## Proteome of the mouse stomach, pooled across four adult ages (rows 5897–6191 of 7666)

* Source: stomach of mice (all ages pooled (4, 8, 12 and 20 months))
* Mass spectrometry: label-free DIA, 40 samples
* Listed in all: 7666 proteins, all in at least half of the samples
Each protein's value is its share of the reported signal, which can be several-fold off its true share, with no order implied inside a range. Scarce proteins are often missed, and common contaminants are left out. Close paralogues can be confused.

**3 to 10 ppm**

| Gene | Name |
| --- | --- |
| Abca3 | Phospholipid-transporting ATPase ABCA3 |
| Abcg2 | Broad substrate specificity ATP-binding cassette transporter ABCG2 |
| Abhd4 | (Lyso)-N-acylphosphatidylethanolamine lipase |
| Ache | Acetylcholinesterase |
| Actr5 | Actin-related protein 5 |
| Adipor2 | Adiponectin receptor protein 2 |
| Adprm | Manganese-dependent ADP-ribose/CDP-alcohol diphosphatase |
| Alas1 | 5-aminolevulinate synthase, non-specific, mitochondrial |
| Alox12 | Polyunsaturated fatty acid lipoxygenase ALOX12 |
| Alpi | Alkaline phosphatase |
| Alpl | Alkaline phosphatase, tissue-nonspecific isozyme |
| Ank1 | Ankyrin-1 |
| Ankrd46 | Ankyrin repeat domain-containing protein 46 |
| Ankrd50 | Ankyrin repeat domain 50 |
| Ankzf1 | tRNA endonuclease ANKZF1 |
| Ap5m1 | AP-5 complex subunit mu-1 |
| Arb2a | Cotranscriptional regulator ARB2A |
| Arhgef17 | Rho guanine nucleotide exchange factor 17 |
| Arih2 | E3 ubiquitin-protein ligase ARIH2 |
| Arl15 | ADP-ribosylation factor-like protein 15 |
| Arl6 | ADP-ribosylation factor-like protein 6 |
| Atf7 | Cyclic AMP-dependent transcription factor ATF-7 |
| Atxn3 | Ataxin-3 |
| B4galnt2 | Beta-1,4 N-acetylgalactosaminyltransferase 2 |
| Bace2 | Beta-secretase 2 |
| Bcl10 | B-cell lymphoma/leukemia 10 |
| Bco2 | Carotenoid-cleaving dioxygenase, mitochondrial |
| Bdh2 | Dehydrogenase/reductase SDR family member 6 |
| Bid | BH3-interacting domain death agonist |
| Bltp3b | Bridge-like lipid transfer protein family member 3B |
| Bok | Bcl-2-related ovarian killer protein |
| Bri3 | Membrane protein BRI3 |
| C1qa | Complement C1q subcomponent subunit A |
| Cactin | Splicing factor Cactin |
| Cadps | Calcium-dependent secretion activator 1 |
| Camk1d | Calcium/calmodulin-dependent protein kinase type 1D |
| Casq2 | Calsequestrin-2 |
| Ccn3 | CCN family member 3 |
| Cdc123 | Translation initiation factor eIF2 assembly protein |
| Cdcp1 | CUB domain-containing protein 1 |
| Cdk13 | Cyclin-dependent kinase 13 |
| Cdk17 | Cyclin-dependent kinase 17 |
| Cdk2 | Cyclin-dependent kinase 2 |
| Cdkal1 | Threonylcarbamoyladenosine tRNA methylthiotransferase |
| Ces1 | Liver carboxylesterase 1 |
| Cfhr4 | Complement factor H-related 4 |
| Chac2 | Putative glutathione-specific gamma-glutamylcyclotransferase 2 |
| Chlsn | Cholesin |
| Cntn1 | Contactin-1 |
| Commd4 | COMM domain-containing protein 4 |
| Commd5 | COMM domain-containing protein 5 |
| Cox4i2 | Cytochrome c oxidase subunit 4 isoform 2, mitochondrial |
| Cplx2 | Complexin-2 |
| Cpsf4 | Cleavage and polyadenylation specificity factor subunit 4 |
| Crls1 | Cardiolipin synthase (CMP-forming) |
| Csnk1g1 | Casein kinase I isoform gamma-1 |
| Ctif | CBP80/20-dependent translation initiation factor |
| Cyb5r4 | Cytochrome b5 reductase 4 |
| Cyp2e1 | Cytochrome P450 2E1 |
| Cyp4b1 | Cytochrome P450 4B1 |
| Dchs1 | Protocadherin-16 |
| Dcun1d2 | DCN1-like protein 2 |
| Ddr2 | Discoidin domain-containing receptor 2 |
| Ddx20 | Probable ATP-dependent RNA helicase DDX20 |
| Ddx27 | Probable ATP-dependent RNA helicase DDX27 |
| Dennd2d | DENN domain-containing protein 2D |
| Dhps | Deoxyhypusine synthase |
| Dlg2 | Disks large homolog 2 |
| Dmap1 | DNA methyltransferase 1-associated protein 1 |
| Dnaaf5 | Dynein axonemal assembly factor 5 |
| Dnajc16 | DnaJ homolog subfamily C member 16 |
| Dnlz | DNL-type zinc finger protein |
| Dnttip1 | Deoxynucleotidyltransferase terminal-interacting protein 1 |
| Dock5 | Dedicator of cytokinesis protein 5 |
| Dock6 | Dedicator of cytokinesis protein 6 |
| Drap1 | Dr1-associated corepressor |
| Dtnb | Dystrobrevin beta |
| Dxo | Decapping and exoribonuclease protein |
| Eeig1 | Early estrogen-induced gene 1 protein |
| Efna5 | Ephrin-A5 |
| Epb41l4b | Band 4.1-like protein 4B |
| Erbb2 | Receptor tyrosine-protein kinase erbB-2 |
| Espn | Espin |
| Etfrf1 | Electron transfer flavoprotein regulatory factor 1 |
| Fam221a | Protein FAM221A |
| Fastkd2 | FAST kinase domain-containing protein 2, mitochondrial |
| Fbp1 | Fructose-1,6-bisphosphatase 1 |
| Fchsd2 | F-BAR and double SH3 domains protein 2 |
| Fhip1a | FHF complex subunit HOOK-interacting protein 1A |
| Fnbp4 | Formin-binding protein 4 |
| Fryl | FRY-like transcription coactivator |
| Galnt5 | Polypeptide N-acetylgalactosaminyltransferase 5 |
| Gap43 | Neuromodulin |
| Get1 | Guided entry of tail-anchored proteins factor 1 |
| Gng7 | Guanine nucleotide-binding protein G(I)/G(S)/G(O) subunit gamma-7 |
| Gnpat | Dihydroxyacetone phosphate acyltransferase |
| Gnptab | N-acetylglucosamine-1-phosphotransferase subunits alpha/beta |
| Gpc6 | Glypican-6 |
| Gpnmb | Transmembrane glycoprotein NMB |
| Gpr107 | Protein GPR107 |
| Gpsm1 | G-protein-signaling modulator 1 |
| Grb10 | Growth factor receptor-bound protein 10 |
| Hapln1 | Hyaluronan and proteoglycan link protein 1 |
| Helz2 | 3'-5' exoribonuclease HELZ2 |
| Herc1 | HECT and RLD domain-containing E3 ubiquitin protein ligase family member 1 |
| Herpud1 | Homocysteine-responsive endoplasmic reticulum-resident ubiquitin-like domain member 1 protein |
| Hgd | Homogentisate 1,2-dioxygenase |
| Hmcn2 | Hemicentin-2 |
| Hpdl | 4-hydroxyphenylpyruvate dioxygenase-like protein |
| Hpf1 | Histone PARylation factor 1 |
| Icoslg | ICOS ligand |
| Ighv1-78 | Immunoglobulin heavy variable 1-78 |
| Ighv6-6 | Immunoglobulin heavy variable 6-6 |
| Igkv2-137 | Immunoglobulin kappa chain variable 2-137 |
| Igkv8-30 | Immunoglobulin kappa chain variable 8-30 |
| Igkv9-120 | Immunoglobulin kappa chain variable 9-120 |
| Iglc2 | Ig lambda-2 chain C region |
| Imp4 | U3 small nucleolar ribonucleoprotein protein IMP4 |
| Inpp5d | Phosphatidylinositol 3,4,5-trisphosphate 5-phosphatase 1 |
| Ints4 | Integrator complex subunit 4 |
| Ints8 | Integrator complex subunit 8 |
| Itga2 | Integrin alpha-2 |
| Itpkb | Kinase |
| Jund | Transcription factor JunD |
| Kctd14 | Potassium channel tetramerisation domain-containing 14 |
| Kif16b | Kinesin-like protein KIF16B |
| Kifap3 | Kinesin-associated protein 3 |
| Klc3 | Kinesin light chain 3 |
| Klhl9 | Kelch-like protein 9 |
| Lamc2 | Laminin subunit gamma-2 |
| Leo1 | RNA polymerase-associated protein LEO1 |
| Leprot | Leptin receptor gene-related protein |
| Limk2 | LIM domain kinase 2 |
| Liph | Lipase member H |
| Lrrc8e | Volume-regulated anion channel subunit LRRC8E |
| Lrrk2 | Leucine-rich repeat serine/threonine-protein kinase 2 |
| Ltbp1 | Latent-transforming growth factor beta-binding protein 1 |
| Mansc1 | MANSC domain-containing protein 1 |
| Mbd1 | Methyl-CpG-binding domain protein 1 |
| Mbl2 | Mannose-binding protein C |
| Mcfd2 | Multiple coagulation factor deficiency protein 2 homolog |
| Mettl13 | eEF1A lysine and N-terminal methyltransferase |
| Mki67 | Proliferation marker protein Ki-67 |
| Mkln1 | Muskelin |
| Mrfap1 | MORF4 family-associated protein 1 |
| Mrpl20 | Large ribosomal subunit protein bL20m |
| Mtr | Methionine synthase |
| Mup1 | Major urinary protein 1 |
| Mybpc1 | Myosin-binding protein C, slow-type |
| Myom1 | Myomesin-1 |
| Naa12 | N-terminal amino-acid N(alpha)-acetyltransferase NatA |
| Ncapg | Non-SMC condensin I complex, subunit G |
| Ncf1 | Neutrophil cytosol factor 1 |
| Ncf2 | Neutrophil cytosol factor 2 |
| Nckap1l | Nck-associated protein 1-like |
| Ndc1 | Nucleoporin NDC1 |
| Nfic | Nuclear factor 1 C-type |
| Noc2l | Nucleolar complex protein 2 homolog |
| Nos2 | Nitric oxide synthase, inducible |
| Nosip | Nitric oxide synthase-interacting protein |
| Notch2 | Neurogenic locus notch homolog protein 2 |
| Nrp1 | Neuropilin-1 |
| Nsmaf | Protein FAN |
| Optn | Optineurin |
| Orai1 | Calcium release-activated calcium channel protein 1 |
| Ormdl1 | ORM1-like protein 1 |
| Padi4 | Protein-arginine deiminase type-4 |
| Parg | Poly(ADP-ribose) glycohydrolase |
| Parp10 | Protein mono-ADP-ribosyltransferase PARP10 |
| Patl1 | Protein PAT1 homolog 1 |
| Pdcd11 | Protein RRP5 homolog |
| Pdzd8 | PDZ domain-containing protein 8 |
| Pet100 | Protein PET100 homolog, mitochondrial |
| Pex16 | Peroxisomal membrane protein PEX16 |
| Pgap2 | Acyltransferase PGAP2 |
| Pgk2 | Phosphoglycerate kinase 2 |
| Pgm2l1 | Glucose 1,6-bisphosphate synthase |
| Phf6 | PHD finger protein 6 |
| Phyhip | Phytanoyl-CoA hydroxylase-interacting protein |
| Pi4kb | Phosphatidylinositol 4-kinase beta |
| Pigbos1 | Pigb opposite strand 1 |
| Pik3ca | Phosphatidylinositol 4,5-bisphosphate 3-kinase catalytic subunit alpha isoform |
| Pip4p2 | Type 2 phosphatidylinositol 4,5-bisphosphate 4-phosphatase |
| Plac9 | Placenta-specific protein 9 |
| Plch1 | 1-phosphatidylinositol 4,5-bisphosphate phosphodiesterase eta-1 |
| Plek | Pleckstrin |
| Plek2 | Pleckstrin-2 |
| Plxdc2 | Plexin domain-containing protein 2 |
| Pnkd | Probable thioesterase PNKD |
| Poglut2 | Protein O-glucosyltransferase 2 |
| Pomp | Proteasome maturation protein |
| Pou2f1 | POU domain, class 2, transcription factor 1 |
| Ppil4 | Peptidyl-prolyl cis-trans isomerase-like 4 |
| Ppp1r37 | Protein phosphatase 1 regulatory subunit 37 |
| Ppp1r3d | Protein phosphatase 1 regulatory subunit |
| Ppp3r1 | Calcineurin subunit B type 1 |
| Prepl | Prolyl endopeptidase-like |
| Prr14 | Proline-rich protein 14 |
| Prr15l | Proline-rich protein 15-like protein |
| Psmd10 | 26S proteasome non-ATPase regulatory subunit 10 |
| Ptdss2 | Phosphatidylserine synthase 2 |
| Ptprm | Receptor-type tyrosine-protein phosphatase mu |
| Ptprn | Receptor-type tyrosine-protein phosphatase-like N |
| Ptx3 | Pentraxin-related protein PTX3 |
| Pus10 | tRNA pseudouridine synthase Pus10 |
| Q8C5K5 | Uncharacterized protein CXorf38 homolog |
| Q9CPS8 | Small membrane A-kinase anchor protein |
| Rap2a | Ras-related protein Rap-2a |
| Rarres2 | Retinoic acid receptor responder protein 2 |
| Rbfox2 | RNA binding protein fox-1 homolog 2 |
| Rcl1 | RNA 3'-terminal phosphate cyclase-like protein |
| Reep4 | Receptor expression-enhancing protein 4 |
| Reps2 | RalBP1-associated Eps domain-containing protein 2 |
| Rfc3 | Replication factor C subunit 3 |
| Rftn1 | Raftlin |
| Rictor | Rapamycin-insensitive companion of mTOR |
| Rnf11 | RING finger protein 11 |
| Rnf141 | RING finger protein 141 |
| Rpl7l1 | Large ribosomal subunit protein uL30-like 1 |
| Rpp40 | Ribonuclease P protein subunit p40 |
| Rrad | GTP-binding protein RAD |
| Rrp7a | Ribosomal RNA-processing protein 7 homolog A |
| Rsrc2 | Arginine/serine-rich coiled-coil protein 2 |
| Rtf2 | Replication termination factor 2 |
| Rtn2 | Reticulon-2 |
| Saal1 | Protein SAAL1 |
| Scara5 | Scavenger receptor class A member 5 |
| Scgb2b27 | ABPBG27 |
| Selenoh | Selenoprotein H |
| Serpina3n | Serine protease inhibitor A3N |
| Sik3 | Serine/threonine-protein kinase SIK3 |
| Sike1 | Suppressor of IKBKE 1 |
| Slc1a3 | Excitatory amino acid transporter 1 |
| Slc30a5 | Proton-coupled zinc antiporter SLC30A5 |
| Slc30a6 | Zinc transporter 6 |
| Slc4a1ap | Solute carrier family 4 (anion exchanger), member 1, adaptor protein |
| Slc7a6os | Probable RNA polymerase II nuclear localization protein SLC7A6OS |
| Slco3a1 | Solute carrier organic anion transporter family member 3A1 |
| Slfn5 | Schlafen family member 5 |
| Smarcd3 | SWI/SNF-related matrix-associated actin-dependent regulator of chromatin subfamily D member 3 |
| Smoc1 | SPARC-related modular calcium-binding protein 1 |
| Smr3a | Submaxillary gland androgen-regulated protein 3A |
| Smyd3 | Histone-lysine N-methyltransferase SMYD3 |
| Snx14 | Sorting nexin-14 |
| Sox9 | Transcription factor SOX-9 |
| Spag7 | Sperm-associated antigen 7 |
| Specc1 | Cytospin-B |
| Speg | Striated muscle-specific serine/threonine-protein kinase |
| Steep1 | STING ER exit protein |
| Sting1 | Stimulator of interferon genes protein |
| Strbp | Spermatid perinuclear RNA-binding protein |
| Tab2 | TGF-beta-activated kinase 1 and MAP3K7-binding protein 2 |
| Taf9b/Taf9 | Transcription initiation factor TFIID subunit 9B |
| Tango6 | Transport and Golgi organization protein 6 homolog |
| Taok1 | Serine/threonine-protein kinase TAO1 |
| Tbc1d24 | TBC1 domain family member 24 |
| Tbl1xr1 | F-box-like/WD repeat-containing protein TBL1XR1 |
| Tcea3 | Transcription elongation factor A protein 3 |
| Tep1 | Telomerase protein component 1 |
| Tex10 | Testis-expressed protein 10 |
| Tgoln1/Tgoln2 | Trans-Golgi network integral membrane protein 1 |
| Them4 | Acyl-coenzyme A thioesterase THEM4 |
| Thsd4 | Thrombospondin type-1 domain-containing protein 4 |
| Tmem135 | Transmembrane protein 135 |
| Tmem177 | Transmembrane protein 177 |
| Tmem209 | Transmembrane protein 209 |
| Tmem223 | Transmembrane protein 223 |
| Tmem63b | Mechanosensitive cation channel TMEM63B |
| Tmppe | Transmembrane protein with metallophosphoesterase domain |
| Tnip1 | TNFAIP3-interacting protein 1 |
| Tnnc2 | Troponin C, skeletal muscle |
| Tomm40l | Mitochondrial import receptor subunit TOM40B |
| Tomm7 | Mitochondrial import receptor subunit TOM7 homolog |
| Tox4 | TOX high mobility group box family member 4 |
| Trappc6a | Trafficking protein particle complex subunit 6A |
| Txndc11 | Thioredoxin domain-containing protein 11 |
| Tyw1 | S-adenosyl-L-methionine-dependent tRNA 4-demethylwyosine synthase TYW1 |
| Ube2e1 | Ubiquitin-conjugating enzyme E2 E1 |
| Ubxn7 | UBX domain-containing protein 7 |
| Uck1 | Uridine-cytidine kinase 1 |
| Uqcc4 | Ubiquinol-cytochrome c reductase complex assembly factor 4 |
| Usf2 | Upstream stimulatory factor 2 |
| Utp15 | U3 small nucleolar RNA-associated protein 15 homolog |
| Utp4 | U3 small nucleolar RNA-associated protein 4 homolog |
| Uvrag | UV radiation resistance-associated protein |
| Vezf1 | Vascular endothelial zinc finger 1 |
| Vps37a | Vacuolar protein sorting-associated protein 37A |
| Vps37b | Vacuolar protein sorting-associated protein 37B |
| Wdr3 | WD repeat-containing protein 3 |
| Wdr45b | WD repeat domain phosphoinositide-interacting protein 3 |
| Wdr70 | WD repeat-containing protein 70 |
| Wdr81 | WD repeat-containing protein 81 |
| Wnt5a/Wnt5b | Protein Wnt-5a |
| Zfx | Zinc finger X-chromosomal protein |
| Zfyve21 | Zinc finger FYVE domain-containing protein 21 |